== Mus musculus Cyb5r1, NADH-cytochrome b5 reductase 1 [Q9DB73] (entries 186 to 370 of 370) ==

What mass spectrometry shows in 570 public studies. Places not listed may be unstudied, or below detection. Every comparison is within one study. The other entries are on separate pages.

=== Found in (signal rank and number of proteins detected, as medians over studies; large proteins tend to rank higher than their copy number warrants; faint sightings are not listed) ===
ovary  #3300 of 6900 (2 studies, 2000 to 4600)
CD8+ T cells  #3200 of 6700 (9 studies, middle half 3000 to 4300)
liver sinusoidal endothelial cells  #3200 of 6500 (1 study)
CLU177 cells  #2600 of 4100 (1 study)
round spermatids  #3200 of 6100 (2 studies, 2900 to 3400)
subcutaneous white adipose tissue  #3200 of 6100 (3 studies, 2600 to 3200)
hepatocytes  #3300 of 6600 (3 studies, 220 to 3500)
spinal cord stem cell cultures  #3600 of 7700 (1 study)
intestinal organoids  #3000 of 5300 (2 studies, 2700 to 3300)
distal colon  #3200 of 6000 (1 study)
intestine  #3300 of 6200 (2 studies, 2800 to 3800)
AML12 cells  #2700 of 4100 (3 studies, 2500 to 3800)
proximal colon  #3300 of 5900 (1 study)
mini-oocytes  #3300 of 6000 (1 study)
cardiac outflow tract  #3400 of 6200 (1 study)
astrocytes  #3600 of 6800 (2 studies, 3500 to 3700)
blood myeloid cells  #3400 of 6000 (1 study)
femur  #3500 of 6200 (1 study)
lymph node T cells  #3700 of 7000 (1 study)
liver  #3700 of 6900 (20 studies, middle half 3100 to 4300)
MH22a cells  #3500 of 6300 (1 study)
nucleus pulposus  #2900 of 4300 (1 study)
cortical cultures (Mus musculus with Human alphaherpesvirus 1)  #2900 of 4100 (1 study)
cytotoxic T cells  #3800 of 6800 (2 studies)
late 1-cell embryo  #3300 of 5200 (2 studies, 3200 to 3500)
cortical neurons (Mus musculus with West Nile virus)  #3200 of 4800 (1 study)
B cells  #3600 of 6000 (1 study)
colon (Mus musculus with Citrobacter rodentium)  #3200 of 4700 (1 study)
ML-1 cells  #4000 of 7000 (1 study)
iKras PDAC cells  #3500 of 5100 (1 study)
ileum  #3800 of 6100 (1 study)
anterior presomitic mesoderm  #4300 of 7500 (1 study)
bone marrow inflammatory monocytes  #4000 of 6700 (1 study)
lung adenocarcinoma cells  #3700 of 5500 (1 study)
T cells  #4100 of 6800 (2 studies, 3100 to 5000)
thymus  #4400 of 7900 (2 studies, 4300 to 4600)
embryo  #3800 of 5700 (1 study)
Ba/F3 cells  #4000 of 5700 (1 study)
large intestine  #4500 of 7300 (1 study)
mammary xenograft tumor (Homo sapiens with Mus musculus)  #4800 of 8100 (1 study)
somites  #4600 of 7500 (1 study)
embryo head  #4600 of 7400 (1 study)
posterior presomitic mesoderm  #4700 of 7400 (1 study)
blood progenitor cells  #5200 of 8300 (1 study)

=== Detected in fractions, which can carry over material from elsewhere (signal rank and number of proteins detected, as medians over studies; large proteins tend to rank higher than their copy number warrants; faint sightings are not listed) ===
skeletal muscle, integral membranes  #180 of 1100 (1 study)
spleen, integral membranes  #300 of 2200 (1 study)
retina photoreceptor segments, photoreceptor segments  #370 of 3000 (1 study)
brain, mitochondria  #290 of 1900 (1 study)
skeletal muscle, mitochondria  #250 of 1000 (1 study)
gastrocnemius muscle, soluble fraction  #550 of 4300 (1 study)
embryonic fibroblasts, membranes  #510 of 3700 (1 study)
brown adipose tissue, mitochondria  #330 of 1500 (1 study)
heart, membranes  #600 of 4900 (1 study)
lung, integral membranes  #400 of 2200 (1 study)
mesothelial cells, membranes  #680 of 6000 (1 study)
heart, integral membranes  #290 of 1100 (1 study)
skeletal muscle, soluble fraction  #500 of 3100 (1 study)
hippocampus, P2 membrane fraction  #510 of 2900 (1 study)
brain microvessels, microvascular fragments  #960 of 9100 (1 study)
brown adipocytes, mitochondria  #580 of 3200 (1 study)
forebrain, integral membranes  #460 of 1900 (1 study)
heart, mitochondria  #530 of 2500 (2 studies, 520 to 540)
cerebral cortex, synaptosomes  #920 of 6400 (2 studies, 690 to 1100)
urinary bladder, integral membranes  #510 of 1800 (1 study)
striatum, synaptosomes  #1100 of 7800 (1 study)
striatum, synaptic membranes  #670 of 2700 (2 studies, 640 to 700)
GT1-7 cells, light organelle pellet  #760 of 3500 (1 study)
hippocampus, synaptosomes  #920 of 4900 (4 studies, 440 to 1300)
brain, membranes  #860 of 3900 (3 studies, 770 to 870)
hepatic stellate cells, membranes  #860 of 3900 (1 study)
GT1-7 cells, mitochondria  #850 of 3400 (1 study)
prefrontal cortex, synaptic membranes  #830 of 3100 (1 study)
cortical neuron soma, soma  #1200 of 5800 (1 study)
brain, synaptoneurosomes  #1100 of 4300 (1 study)
primary myoblasts, cytoplasm  #1100 of 3800 (1 study)
brain and spinal cord, myelin  #1100 of 4400 (1 study)
cerebral cortex, synaptoneurosomes  #1700 of 8600 (1 study)
retina, membranes  #1200 of 4200 (1 study)
lung, nuclear extract  #1600 of 7400 (1 study)
small intestinal epithelial cells, membranes  #1500 of 6400 (1 study)
cortical neuron neurites, neurites  #1300 of 4500 (1 study)
bone marrow, membranes  #1900 of 8500 (1 study)
cerebral cortex, cytosol  #2100 of 8200 (1 study)

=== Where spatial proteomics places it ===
mitochondrion (UniProt gives membrane)  E14TG2a cells, RAW264.7 cells

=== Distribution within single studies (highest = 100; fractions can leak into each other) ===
kidney 100, lung 37, spleen 9
skeletal muscle 100, muscle-tendon junction 88, tendon 18
cultured microglia 100, BV-2 cells 45, microglia 44
brain 100, kidney 77, liver 32
skeletal muscle 100, brain 78, heart 73, spleen 43, down to large intestine 21
dorsal root ganglion 100, sciatic nerve 67, dorsal spinal cord 52, paw skin 26
fractions of 4T1 cells: blebbisomes 100, 2800 g pellet 76, motile vesicles 21, large extracellular vesicles 19, down to small extracellular vesicles 2

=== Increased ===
MYCi361 vs untreated, both activated, in primary B cells from mouse lymph nodes: 2.5-fold (n=3)
4 weeks vs 1 week of age, in brain of C57BL/6J mice: 3.4-fold (n=9)
3 months vs 1 month old, wild type, in crude synaptic vesicle fraction from brains of mice: 1.6-fold (n=3)
cold (6 °C) for 3 days vs thermoneutrality (30 °C), in crude mitochondrial fraction from brown adipose tissue of adult mice: 1.8-fold (n=3)
cold (6 °C) for 7 days vs thermoneutrality (30 °C), in crude mitochondrial fraction from brown adipose tissue of adult mice: 2.2-fold (n=3)
germline Ucp1 knockout vs wild type, in brown adipose tissue of adult mice: 1.9-fold (n=8)
high-fat diet vs normal chow diet, in interscapular brown adipose tissue of mice: 1.6-fold (n=4)
12 weeks high-fat diet vs chow diet, in wild type, in brown adipose tissue of mice: 1.4-fold (n=4)
AGN192403 vs vehicle, in anti-CD3-activated CD8 T cells from spleens of OT-I/Cas9 mice, expanded in culture: 2.4-fold (n=3)
Usp30 knockout vs wild type, IL-2 maintained, in in vitro activated cytotoxic T lymphocytes from mouse, maintained in IL-2: 1.8-fold (n=4)
Usp30 knockout vs wild type, both restimulated with anti-CD3 for 4.5 h, in in vitro activated cytotoxic T lymphocytes from mouse, maintained in IL-2: 1.8-fold (n=4)
Usp30 knockout vs wild type, both restimulated with anti-CD3 for 4.5 h plus cycloheximide, in in vitro activated cytotoxic T lymphocytes from mouse, maintained in IL-2: 1.5-fold (n=4)
CYLD-deficient vs wild-type, day 3 of reprogramming, in mouse embryonic fibroblasts and early iPSC colonies during reprogramming with Yamanaka factors: 2.3-fold (n=3)
CYLD-deficient vs wild-type, day 4 of reprogramming, in mouse embryonic fibroblasts and early iPSC colonies during reprogramming with Yamanaka factors: 1.6-fold (n=3)
Clpp knockout plus Lonp1 knockdown vs control, in immortalized mouse embryonic fibroblasts: 1.7-fold (n=3)
2i + LIF medium vs serum + LIF medium, in 46C mouse embryonic stem cells: 2-fold (n=2)
Elp3 knockout vs control, both DMSO, in mouse EPP2 pancreatic cancer cells with doxycycline-induced Cas9: 1.9-fold (n=5)
Ctu1 knockout vs control, both with 50 nM rapamycin, in mouse EPP2 pancreatic cancer cells with doxycycline-induced Cas9: 1.9-fold (n=5)
Elp3 knockout vs control, both with 50 nM rapamycin, in mouse EPP2 pancreatic cancer cells with doxycycline-induced Cas9: 1.7-fold (n=5)
muscle-specific Taz knockout vs wild type, both on high-fat control diet, in gastrocnemius muscle of adult male mice: 1.9-fold (n=5)
muscle-specific Taz knockout vs wild type, both on high-fat diet with fish oil, in gastrocnemius muscle of adult male mice: 1.8-fold (n=4)
COX10 knockout vs wild type, in gastrocnemius muscle of adult male mice: 3-fold (n=3)
Ssbp1 knockout vs control, in ultrapure mitochondria isolated from hearts of 11-week-old mice: 6.9-fold (n=5)
Ssbp1 knockout vs control, in ultrapure mitochondria isolated from hearts of 17-week-old mice: 7.1-fold (n=5)
heterozygous Chchd10 mutant knock-in vs wild type, in heart tissue of mice: 3-fold (n=4)
cardiac-specific Cox10 knockout vs wild type, in heart of young mice: 3-fold (n=5)
Polrmt knockout vs control, in Percoll-purified mitochondria from hearts of mice: 8.4-fold (n=9)
Tfam knockout vs control, in Percoll-purified mitochondria from hearts of mice: 17-fold (n=2)
Mterf4 knockout vs control, in Percoll-purified mitochondria from hearts of mice: 18-fold (n=4)
Lrpprc knockout vs control, in Percoll-purified mitochondria from hearts of mice: 20-fold (n=3); this study has 2 more such comparisons
Barth syndrome model vs wild type, both given solvent, in heart tissue of mice: 13-fold (n=3)
day 4 neutrophils vs day 0 progenitors, control cells, in neutrophils differentiated from mouse Hoxb8 cells for 4 days vs mouse Hoxb8 cell-derived progenitors, before differentiation: 2.6-fold (n=3)
4 weeks vs 1 week of age, in kidney of C57BL/6J mice: 2.6-fold (n=10)
Slc33a1 knockout with empty vector vs Slc33a1 cDNA add-back, in Slc33a1 knockout KPK mouse lung cancer cells: 1.6-fold (n=3)
postnatal day 30 vs postnatal day 1, wild type, in whole lenses of postnatal day 30 C57BL/6J mice vs whole lenses of postnatal day 1 C57BL/6J mice: 1.6-fold (n=3)
hepatocyte Tsc1 knockout with RagA GTP vs wild type, in livers of adult female mice after 24 h fasting: 1.7-fold (n=4)
liver-specific Lonp1 knockout vs wild type, in liver of mice: 8.7-fold (n=3)
long-acting glucagon analogue vs vehicle, wild type on high-fat diet, in liver of mice: 5.9-fold (n=4)
valinomycin vs vehicle, in mouse NIH-3T3 fibroblasts: 2.7-fold (n=3)
cycloheximide vs control, in mouse NIH/3T3 fibroblasts: 1.7-fold (n=4)
ERK inhibitor (24 h) vs DMSO, in primary myoblasts isolated from mouse gastrocnemius muscle and expanded in culture: 2.2-fold (n=3)
Mfn2 knockout vs control, at 8 weeks, in YFP-high sorted Purkinje neurons of mice: 1.8-fold (n=3)
IFN-γ activation vs resting, in phagosomes isolated from RAW264.7 mouse macrophages: quantified only in IFN-γ (n=3)
Ube2h conditional knockout (Vav1-Cre) vs wild type, in sorted blood reticulocytes of mice: 1.4-fold (n=3)
zygotene vs leptotene spermatocytes, in sorted male germ cells from mouse testis: 1.6-fold (n=3)
cold (5 °C) vs thermoneutral (30 °C), 3 weeks, in subcutaneous white adipose tissue of male C57BL/6J mice: 1.5-fold (n=5)
NHWD870 (4 mg/kg, 3 weeks) vs untreated, in testis of six-week-old male C57 mice: 1.5-fold (n=3)

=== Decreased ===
anti-CD40 + IL-4 (40 h) vs naive, in B cells purified from lymph nodes of adult C57BL/6 mice: 1.7-fold (n=3)
anti-IgM (40 h) vs naive, in B cells purified from lymph nodes of adult C57BL/6 mice: 1.5-fold (n=3)
anti-IgM + anti-CD40 (40 h) vs naive, in B cells purified from lymph nodes of adult C57BL/6 mice: 2-fold (n=3)
anti-IgM + anti-CD40 + IL-4 (40 h) vs naive, in B cells purified from lymph nodes of adult C57BL/6 mice: 1.7-fold (n=3)
anti-IgM + IL-4 (40 h) vs naive, in B cells purified from lymph nodes of adult C57BL/6 mice: 1.6-fold (n=3)
Zbed6 knockout vs wild type, in C2C12 mouse myoblast cells: 2.1-fold
DSS colitis day 10 vs healthy, in decellularized extracellular matrix of colon from mice: 2.1-fold (n=5)
day 3 vs day 0 of reprogramming, wild-type, in mouse embryonic fibroblasts and early iPSC colonies during reprogramming with Yamanaka factors: 2.9-fold (n=3)
day 3 vs day 0 of reprogramming, CYLD-deficient, in mouse embryonic fibroblasts and early iPSC colonies during reprogramming with Yamanaka factors: 1.6-fold (n=3)
48 h of epiblast-like cell induction vs untreated, in mouse embryonic stem cells (E14TG2a) differentiated towards epiblast-like cells: 2.2-fold (n=4)
72 h of epiblast-like cell induction vs untreated, in mouse embryonic stem cells (E14TG2a) differentiated towards epiblast-like cells: 2.3-fold (n=4)
serum/LIF steady state vs 2iL ground state, in mouse E14Tg2a embryonic stem cells: 2.1-fold (n=3)
epiblast-like stem cells (72 h) vs 2iL ground state, in mouse E14Tg2a embryonic stem cells: 2.2-fold (n=3)
2iL to serum/LIF for 3 days vs 2iL, in mouse E14Tg2a embryonic stem cells: 2-fold (n=3)
2iL to serum/LIF for 7 days vs 2iL, in mouse E14Tg2a embryonic stem cells: 2.7-fold (n=3)
epiblast-like cells (48 h differentiation) vs naive embryonic stem cells, both wild type, in epiblast-like cells differentiated for 48 h from mouse J1 embryonic stem cells vs naive mouse J1 embryonic stem cells cultured in 2i/LIF: 2.1-fold (n=3)
48 h vs 0 h, in mouse embryonic stem cell-derived gastruloids: 1.7-fold (n=3)
72 h vs 0 h, in mouse embryonic stem cell-derived gastruloids: 1.9-fold (n=3)
96 h vs 0 h, in mouse embryonic stem cell-derived gastruloids: 1.9-fold (n=3)
120 h vs 0 h, in mouse embryonic stem cell-derived gastruloids: 1.6-fold (n=3)
450 mOsm/l medium vs 350 mOsm/l control, both at 37 °C, in quiescent primary lung fibroblasts from mice, grown to confluence in culture: 1.4-fold (n=2)
GCN2iB vs DMSO, in normal arginine medium, in mouse MBEC4 brain microvascular endothelial cells: 2.1-fold (n=3)
GCN2iB vs DMSO, in low arginine medium, in mouse MBEC4 brain microvascular endothelial cells: 1.9-fold (n=3)
valinomycin with oleic acid vs valinomycin alone, in mouse NIH-3T3 fibroblasts: 2.2-fold (n=3)
Erk1 R84H vs wild-type Erk1, day 1, in NIH3T3 mouse fibroblast stable clones expressing human Erk1: 1.9-fold (n=3)
rd10 retinal degeneration vs wild type, both dark-reared, in retina of dark-reared C57BL/6J mice at about postnatal day 37: 1.6-fold (n=4)
smooth muscle-specific LRP1 knockout vs wild type, in superior mesenteric artery of 14-week-old mice: 2.1-fold (n=4)

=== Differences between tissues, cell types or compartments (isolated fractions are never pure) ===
MoVes vs small EVs, in extracellular vesicles from mouse 4T1 breast cancer cells: 10-fold higher (n=3)
brain capillary fraction vs whole brain lysate, in Mus musculus: 2.9-fold higher (n=4)
isolated brain endothelial cells vs full brain tissue, in Mus musculus: 1.9-fold higher (n=4)
cerebellum vs frontal cortex, in Mus musculus: 1.5-fold higher (n=8)
dentate gyrus granule cells vs CA pyramidal cells, in Mus musculus: 1.8-fold lower (n=2)
dorsal spinal cord vs dorsal root ganglia, in Mus musculus: 1.9-fold lower (n=6)
heart vs skeletal muscle mitochondria, fed, in Mus musculus mitochondria: 12-fold lower (n=5)
hippocampus vs cerebral cortex, in Mus musculus: 1.6-fold higher (n=16)
kidney vs brain, in Mus musculus: 1.3-fold lower (n=2)
kidney vs liver, ZT4, in Mus musculus nuclear extract: 2.2-fold higher (n=3)
kidney vs liver, ZT7, in Mus musculus nuclear extract: 3.9-fold higher (n=3)
kidney vs liver, ZT10, in Mus musculus nuclear extract: 4-fold higher (n=3)
liver vs brain, in Mus musculus: 3.1-fold lower (n=2)
lung vs kidney, in Mus musculus: 2.9-fold lower (n=3)
lung vs liver, ZT7, in Mus musculus nuclear extract: 13-fold higher (n=3)
lung vs liver, ZT10, in Mus musculus nuclear extract: 4.3-fold higher (n=3)
outer nuclear layer vs photoreceptor segments, in control mice, in Mus musculus: 10-fold lower (n=6)
type IIx vs type I fibers, in myosin-heavy-chain-immunolabeled, laser-microdissected skeletal muscle fibers from soleus and tibialis anterior of wild-type mice: 2.4-fold higher (n=13)
tendon vs central muscle, in soleus muscle of mice, dissected into parts: 5.3-fold lower (n=4)
tendon vs muscle-tendon junction, in soleus muscle of mice, dissected into parts: 5.1-fold lower (n=4)